# Felis catus CLYBL (Citramalyl-CoA lyase)

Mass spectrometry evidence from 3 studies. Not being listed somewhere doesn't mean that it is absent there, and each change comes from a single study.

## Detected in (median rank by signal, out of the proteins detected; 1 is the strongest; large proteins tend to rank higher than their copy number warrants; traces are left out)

* oocytes — no. 200 of 3200 (1 study)
* heart — no. 160 of 530 (1 study)
* renal cortex — no. 430 of 2600 (1 study)
* renal medulla — no. 630 of 2400 (1 study)